Cby2, Protein chibby homolog 2 in Mus musculus [Q32MG2]

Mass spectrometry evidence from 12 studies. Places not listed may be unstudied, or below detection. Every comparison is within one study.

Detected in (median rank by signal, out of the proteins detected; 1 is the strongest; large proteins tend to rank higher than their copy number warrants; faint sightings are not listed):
• testis [#190 of 3600 (7 studies, 100 to 410)]
• sperm [#760 of 4200 (1 study)]
• round spermatids [#950 of 6100 (2 studies, 380 to 1500)]

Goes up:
• Tmem232 knockout vs wild type — sperm from the cauda epididymis of 8-week-old male mice — 2x (n=3)
• zygotene vs leptotene spermatocytes — sorted male germ cells from mouse testis — 3.7x (n=3)
• early pachytene vs zygotene spermatocytes — sorted male germ cells from mouse testis — 2.3x (n=3)

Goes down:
• human aromatase overexpression (AROM+) vs wild type — testis of 11-month-old male mice — 2.2x (n=3)
• Mov10l1 conditional knockout vs littermate control — testes of adult mice — 230x (n=5)
• NHWD870 (4 mg/kg, 3 weeks) vs untreated — testis of six-week-old male C57 mice — 1.6x (n=3)